Title: Calpain 1, (mu/I) large subunit b (capn1b), Danio rerio

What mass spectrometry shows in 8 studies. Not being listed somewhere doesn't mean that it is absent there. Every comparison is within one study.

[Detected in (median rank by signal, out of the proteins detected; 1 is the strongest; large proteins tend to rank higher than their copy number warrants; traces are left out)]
* embryo; rank 2200 of 4600 (2 studies, 640 to 3700)
* eye; rank 1800 of 2700 (1 study)
* PAC2 cells; rank 3200 of 6400 (1 study)
* larval trunk; rank 3200 of 5700 (1 study)
* atrium; rank 3100 of 5300 (1 study)
* larva; rank 3800 of 6000 (1 study)

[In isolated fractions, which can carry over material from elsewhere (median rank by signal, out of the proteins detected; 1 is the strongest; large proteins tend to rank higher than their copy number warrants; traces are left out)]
* lens, cortex; rank 99 of 1600 (1 study)
* lens, nucleus; rank 130 of 1500 (1 study)